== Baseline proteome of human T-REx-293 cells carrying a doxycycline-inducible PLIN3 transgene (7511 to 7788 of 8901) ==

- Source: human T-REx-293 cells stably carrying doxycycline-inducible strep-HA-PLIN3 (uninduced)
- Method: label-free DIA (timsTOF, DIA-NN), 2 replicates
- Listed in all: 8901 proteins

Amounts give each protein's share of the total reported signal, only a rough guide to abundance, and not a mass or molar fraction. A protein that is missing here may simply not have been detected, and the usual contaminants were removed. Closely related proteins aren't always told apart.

Gene	Description	Amount (ppm)
BACE2	Beta-secretase 2	9.3
AMN1	Protein AMN1 homolog	9.3
CEP57L1	Centrosomal protein CEP57L1	9.3
METAP1D	Methionine aminopeptidase 1D, mitochondrial	9.3
TEX2	Testis-expressed protein 2	9.3
USP31	Ubiquitin carboxyl-terminal hydrolase 31	9.3
UBR3	E3 ubiquitin-protein ligase UBR3	9.3
FAM193A	Protein FAM193A	9.3
HS6ST2	Heparan-sulfate 6-O-sulfotransferase 2	9.3
MBTD1	MBT domain-containing protein 1	9.3
GORAB	RAB6-interacting golgin	9.3
ABCC5	ATP-binding cassette sub-family C member 5	9.3
SPATA2	Spermatogenesis-associated protein 2	9.3
PANK1	Pantothenate kinase 1	9.3
ZNF639	Zinc finger protein 639	9.3
FBXW5	F-box/WD repeat-containing protein 5	9.3
HLA-DRB1	HLA class II histocompatibility antigen, DRB1 beta chain	9.3
MECOM	Histone-lysine N-methyltransferase MECOM	9.3
MTHFSD	Methenyltetrahydrofolate synthase domain-containing protein	9.3
PEAK1	Inactive tyrosine-protein kinase PEAK1	9.3
AP5B1	AP-5 complex subunit beta-1	9.3
PRKCZ	Protein kinase C zeta type	9.3
MDFIC	MyoD family inhibitor domain-containing protein	9.3
PRKAB2	5'-AMP-activated protein kinase subunit beta-2	9.2
METTL8	tRNA N(3)-cytidine methyltransferase METTL8, mitochondrial	9.2
HOXD11	Homeobox protein Hox-D11	9.2
TULP3	Tubby-related protein 3	9.2
TUSC2	Tumor suppressor candidate 2	9.2
NDST1	Bifunctional heparan sulfate N-deacetylase/N-sulfotransferase 1	9.2
ACSM3	Acyl-coenzyme A synthetase ACSM3, mitochondrial	9.2
ZNF845	Zinc finger protein 845	9.2
DGAT1	Diacylglycerol O-acyltransferase 1	9.2
CDH6	Cadherin-6	9.2
MLXIP	MLX-interacting protein	9.2
MED7	Mediator of RNA polymerase II transcription subunit 7	9.2
TLX1	T-cell leukemia homeobox protein 1	9.2
CRTC2	CREB-regulated transcription coactivator 2	9.2
TTC12	Tetratricopeptide repeat protein 12	9.2
ARHGAP23	Rho GTPase-activating protein 23	9.2
GRAMD4	GRAM domain-containing protein 4	9.2
CD99L2	CD99 antigen-like protein 2	9.2
FOXM1	Forkhead box protein M1	9.2
CERCAM	Inactive glycosyltransferase 25 family member 3	9.2
NQO1	NAD(P)H dehydrogenase [quinone] 1	9.2
USP30	Ubiquitin carboxyl-terminal hydrolase 30	9.2
USP6NL	USP6 N-terminal-like protein	9.1
DOCK2	Dedicator of cytokinesis protein 2	9.1
PRR14L	Protein PRR14L	9.1
SENP2	Sentrin-specific protease 2	9.1
TGFBRAP1	Transforming growth factor-beta receptor-associated protein 1	9.1
BTBD9	BTB/POZ domain-containing protein 9	9.1
TCTN2	Tectonic-2	9.1
IRAK4	Interleukin-1 receptor-associated kinase 4	9.1
NIPA2	Magnesium transporter NIPA2	9.1
ZFP82	Zinc finger protein 82 homolog	9.1
SMURF1	E3 ubiquitin-protein ligase SMURF1	9.1
BRWD3	Bromodomain and WD repeat-containing protein 3	9.1
SETD1B	Histone-lysine N-methyltransferase SETD1B	9.1
MBD4	Methyl-CpG-binding domain protein 4	9.1
STK35	Serine/threonine-protein kinase 35	9.1
CDKN2C	Cyclin-dependent kinase 4 inhibitor C	9
PEDS1	Plasmanylethanolamine desaturase 1	9
PHF20	PHD finger protein 20	9
PTAR1	Protein prenyltransferase alpha subunit repeat-containing protein 1	9
PSMG4	Proteasome assembly chaperone 4	9
RIOK3	Serine/threonine-protein kinase RIO3	9
FBRSL1	Fibrosin-1-like protein	9
ZMYND11	Zinc finger MYND domain-containing protein 11	9
HPS5	BLOC-2 complex member HPS5	9
ATG4C	Cysteine protease ATG4C	9
TRMT2B	tRNA (uracil-5-)-methyltransferase homolog B	9
IRS2	Insulin receptor substrate 2	9
TMBIM1	Protein lifeguard 3	9
BTBD10	BTB/POZ domain-containing protein 10	9
KIAA1549	UPF0606 protein KIAA1549	9
RANGRF	Ran guanine nucleotide release factor	9
KRIT1	Krev interaction trapped protein 1	9
NAA38	N-alpha-acetyltransferase 38, NatC auxiliary subunit	9
SLC6A9	Sodium- and chloride-dependent glycine transporter 1	9
IMPA2	Inositol monophosphatase 2	9
RAP1GAP2	Rap1 GTPase-activating protein 2	9
ERN1	Serine/threonine-protein kinase/endoribonuclease IRE1	9
UNC5B	Netrin receptor UNC5B	9
EPB41L1	Band 4.1-like protein 1	8.9
COX10	Protoheme IX farnesyltransferase, mitochondrial	8.9
SLC67A1	Solute carrier family 67 member A1	8.9
MDM2	E3 ubiquitin-protein ligase Mdm2	8.9
FGFR1	Fibroblast growth factor receptor 1	8.9
TGFB1I1	Transforming growth factor beta-1-induced transcript 1 protein	8.9
CEP112	Centrosomal protein of 112 kDa	8.9
NFIX	Nuclear factor 1 X-type	8.9
BRK1	Protein BRICK1	8.9
SNAPC3	snRNA-activating protein complex subunit 3	8.9
BCL2L11	Bcl-2-like protein 11	8.9
PBLD	Phenazine biosynthesis-like domain-containing protein	8.9
ZFYVE9	Zinc finger FYVE domain-containing protein 9	8.9
ANKRD49	Ankyrin repeat domain-containing protein 49	8.9
ALS2	Alsin	8.9
FAM221A	Protein FAM221A	8.8
INTS6L/INTS6	Integrator complex subunit 6-like	8.8
EBF3	Transcription factor COE3	8.8
CTSL	Procathepsin L	8.8
APOBEC3D/APOBEC3B	DNA dC->dU-editing enzyme APOBEC-3D	8.8
YY1AP1	YY1-associated protein 1	8.8
PEX10	Peroxisome biogenesis factor 10	8.8
BLZF1	Golgin-45	8.8
CORO2A	Coronin-2A	8.8
NBPF3	NBPF family member NBPF3	8.8
QPCT	Glutaminyl-peptide cyclotransferase	8.8
DGCR2	Integral membrane protein DGCR2/IDD	8.8
ACSS2	Acetyl-coenzyme A synthetase, cytoplasmic	8.8
EOLA1/EOLA2	Protein EOLA1	8.8
ALKBH7	Alpha-ketoglutarate-dependent dioxygenase alkB homolog 7, mitochondrial	8.8
FBLIM1	Filamin-binding LIM protein 1	8.8
RIMS4	Regulating synaptic membrane exocytosis protein 4	8.8
SP110	Sp110 nuclear body protein	8.8
ROBO2	Roundabout homolog 2	8.7
GRIK1	Glutamate receptor ionotropic, kainate 1	8.7
MAGI3	Membrane-associated guanylate kinase, WW and PDZ domain-containing protein 3	8.7
KLF16	Krueppel-like factor 16	8.7
ZBTB48	Zinc finger and BTB domain-containing protein 48	8.7
THAP4	Peroxynitrite isomerase THAP4	8.7
ARHGAP42	Rho GTPase-activating protein 42	8.7
COL6A3	Collagen alpha-3(VI) chain	8.7
ELAC1	Zinc phosphodiesterase ELAC protein 1	8.7
ETFRF1	Electron transfer flavoprotein regulatory factor 1	8.7
RFNG	Beta-1,3-N-acetylglucosaminyltransferase radical fringe	8.7
TSEN15	tRNA-splicing endonuclease subunit Sen15	8.7
AXIN1	Axin-1	8.7
CORO2B	Coronin-2B	8.7
GSDME	Gasdermin-E	8.7
CDC14A	Dual specificity protein phosphatase CDC14A	8.7
BEND7	BEN domain-containing protein 7	8.7
SERPINE2	Glia-derived nexin	8.7
RXRA	Retinoic acid receptor RXR-alpha	8.7
ZFP90	Zinc finger protein 90 homolog	8.7
ELF2	ETS-related transcription factor Elf-2	8.7
AP1AR	AP-1 complex-associated regulatory protein	8.7
LCP2	Lymphocyte cytosolic protein 2	8.7
DEF8	Differentially expressed in FDCP 8 homolog	8.7
LYSMD3	LysM and putative peptidoglycan-binding domain-containing protein 3	8.7
NRP2	Neuropilin-2	8.7
GBA2	Non-lysosomal glucosylceramidase	8.6
WIPF3	WAS/WASL-interacting protein family member 3	8.6
SLFN5	Schlafen family member 5	8.6
CHST12	Carbohydrate sulfotransferase 12	8.6
ZNF616	Zinc finger protein 616	8.6
KDM8	Bifunctional peptidase and arginyl-hydroxylase JMJD5	8.6
RCAN3	Calcipressin-3	8.6
PLPP1	Phospholipid phosphatase 1	8.6
KMT2C	Histone-lysine N-methyltransferase 2C	8.6
MEF2D	Myocyte-specific enhancer factor 2D	8.6
PPFIA3	Liprin-alpha-3	8.6
COQ10B	Coenzyme Q-binding protein COQ10 homolog B, mitochondrial	8.6
TMEM248	Transmembrane protein 248	8.6
ABITRAM	Protein Abitram	8.6
KCTD17	BTB/POZ domain-containing protein KCTD17	8.6
TRIM47	E3 ubiquitin-protein ligase TRIM47	8.6
TGIF1/TGIF2	Homeobox protein TGIF1	8.6
ZNF791	Zinc finger protein 791	8.6
ADAM22	Disintegrin and metalloproteinase domain-containing protein 22	8.6
DTWD2	tRNA-uridine aminocarboxypropyltransferase 2	8.5
CASZ1	Zinc finger protein castor homolog 1	8.5
TBX18	T-box transcription factor TBX18	8.5
RAD51D	DNA repair protein RAD51 homolog 4	8.5
CDH7	Cadherin-7	8.5
P2RX4	P2X purinoceptor 4	8.5
FPGT	Fucose-1-phosphate guanylyltransferase	8.5
CDC37L1	Hsp90 co-chaperone Cdc37-like 1	8.5
ABCC10	ATP-binding cassette sub-family C member 10	8.5
SMPD1	Sphingomyelin phosphodiesterase	8.5
TMEM131L	Transmembrane protein 131-like	8.5
TSHZ3	Teashirt homolog 3	8.5
PRMT9	Protein arginine N-methyltransferase 9	8.5
TANGO2	Transport and Golgi organization protein 2 homolog	8.5
MAP2	Microtubule-associated protein 2	8.5
FAM193B	Protein FAM193B	8.5
TTC32	Tetratricopeptide repeat protein 32	8.5
AGO3	Protein argonaute-3	8.5
ZBTB18	Zinc finger and BTB domain-containing protein 18	8.5
TEX30	Testis-expressed protein 30	8.5
USP4	Ubiquitin carboxyl-terminal hydrolase 4	8.5
ABTB3	Ankyrin repeat- and BTB/POZ domain-containing protein 3	8.5
CSRP1	Cysteine and glycine-rich protein 1	8.5
SMTN	Smoothelin	8.4
EXPH5	Exophilin-5	8.4
HELZ2	3'-5' exoribonuclease HELZ2	8.4
MIS18BP1	Mis18-binding protein 1	8.4
CTIF	CBP80/20-dependent translation initiation factor	8.4
LAMA5	Laminin subunit alpha-5	8.4
CA12	Carbonic anhydrase 12	8.4
LRIG2	Leucine-rich repeats and immunoglobulin-like domains protein 2	8.4
NDOR1	NADPH-dependent diflavin oxidoreductase 1	8.4
MMADHC	Cobalamin trafficking protein CblD	8.4
BNIP3L	BCL2/adenovirus E1B 19 kDa protein-interacting protein 3-like	8.4
ITPKB	Inositol-trisphosphate 3-kinase B	8.4
MINDY4	Probable ubiquitin carboxyl-terminal hydrolase MINDY-4	8.4
TIFA	TRAF-interacting protein with FHA domain-containing protein A	8.4
ABHD5	1-acylglycerol-3-phosphate O-acyltransferase ABHD5	8.4
DCLRE1A	DNA cross-link repair 1A protein	8.4
RAD51B	DNA repair protein RAD51 homolog 2	8.4
ZKSCAN4	Zinc finger protein with KRAB and SCAN domains 4	8.3
AFAP1	Actin filament-associated protein 1	8.3
SMPDL3A	Cyclic GMP-AMP phosphodiesterase SMPDL3A	8.3
CDC42EP3	Cdc42 effector protein 3	8.3
CELSR1	Cadherin EGF LAG seven-pass G-type receptor 1	8.3
UNC13D	Protein unc-13 homolog D	8.3
SZT2	KICSTOR complex protein SZT2	8.3
CDIN1	CDAN1-interacting nuclease 1	8.3
GMCL1	Germ cell-less protein-like 1	8.3
KATNBL1	KATNB1-like protein 1	8.3
SLC39A6	Zinc transporter ZIP6	8.3
TOMM40L	Mitochondrial import receptor subunit TOM40B	8.3
BRF2	Transcription factor IIIB 50 kDa subunit	8.3
SUCO	SUN domain-containing ossification factor	8.3
ZNF780A	Zinc finger protein 780A	8.3
CCDC71	Coiled-coil domain-containing protein 71	8.3
ST6GALNAC3	Alpha-N-acetylgalactosaminide alpha-2,6-sialyltransferase 3	8.3
ZBTB7A	Zinc finger and BTB domain-containing protein 7A	8.3
CRYBG1	Beta/gamma crystallin domain-containing protein 1	8.3
POSTN	Periostin	8.3
ATG4A	Cysteine protease ATG4A	8.3
SLC19A2	Thiamine transporter 1	8.3
ARHGAP44	Rho GTPase-activating protein 44	8.3
FBXL4	F-box/LRR-repeat protein 4	8.3
BNIP3	BCL2/adenovirus E1B 19 kDa protein-interacting protein 3	8.3
DLX1	Homeobox protein DLX-1	8.3
RUSC2	AP-4 complex accessory subunit RUSC2	8.3
CCDC102A	Coiled-coil domain-containing protein 102A	8.3
NAPB	Beta-soluble NSF attachment protein	8.3
BACH2	Transcription regulator protein BACH2	8.2
PANX1	Pannexin-1	8.2
CLK4	Dual specificity protein kinase CLK4	8.2
STON2	Stonin-2	8.2
RAB28	Ras-related protein Rab-28	8.2
BRMS1	Breast cancer metastasis-suppressor 1	8.2
TOB2	Protein Tob2	8.2
SGCE	Epsilon-sarcoglycan	8.2
DDX60	Probable ATP-dependent RNA helicase DDX60	8.2
EFCAB7	EF-hand calcium-binding domain-containing protein 7	8.2
AXL	Tyrosine-protein kinase receptor UFO	8.2
WNK3	Serine/threonine-protein kinase WNK3	8.2
LRRC14	Leucine-rich repeat-containing protein 14	8.2
STK17B	Serine/threonine-protein kinase 17B	8.2
SLC35C1	GDP-fucose transporter 1	8.2
ELMO1	Engulfment and cell motility protein 1	8.2
SPRY1	Protein sprouty homolog 1	8.2
HYI	Putative hydroxypyruvate isomerase	8.2
DNMT3B	DNA (cytosine-5)-methyltransferase 3B	8.2
GPS2	G protein pathway suppressor 2	8.2
SYNJ2	Synaptojanin-2	8.2
CTDSP1	Carboxy-terminal domain RNA polymerase II polypeptide A small phosphatase 1	8.2
ZNF268	Zinc finger protein 268	8.2
C12orf57	Protein C10	8.2
PALB2	Partner and localizer of BRCA2	8.2
RNF146	E3 ubiquitin-protein ligase RNF146	8.2
LMTK2	Serine/threonine-protein kinase LMTK2	8.2
RBL1	Retinoblastoma-like protein 1	8.2
DENND5B	DENN domain-containing protein 5B	8.2
APBA2	Amyloid-beta A4 precursor protein-binding family A member 2	8.2
TMEM181	Transmembrane protein 181	8.1
PLEKHA6	Pleckstrin homology domain-containing family A member 6	8.1
C2CD2L	Phospholipid transfer protein C2CD2L	8.1
GON4L	GON-4-like protein	8.1
BRSK2	Serine/threonine-protein kinase BRSK2	8.1
SHB	SH2 domain-containing adapter protein B	8.1
FAM210B	Protein FAM210B, mitochondrial	8.1
SGPP1	Sphingosine-1-phosphate phosphatase 1	8.1
RNFT1	E3 ubiquitin-protein ligase RNFT1	8.1
PIK3C2B	Phosphatidylinositol 4-phosphate 3-kinase C2 domain-containing subunit beta	8.1
DGKZ	Diacylglycerol kinase zeta	8.1
ANKRD40	Ankyrin repeat domain-containing protein 40	8.1
SPPL3	Signal peptide peptidase-like 3	8.1
TRIM14	Tripartite motif-containing protein 14	8.1
CPTP	Ceramide-1-phosphate transfer protein	8.1
ALG1L2	Putative glycosyltransferase ALG1L2	8.1
IL1A	Interleukin-1 alpha	8.1
NQO2	Ribosyldihydronicotinamide dehydrogenase [quinone]	8.1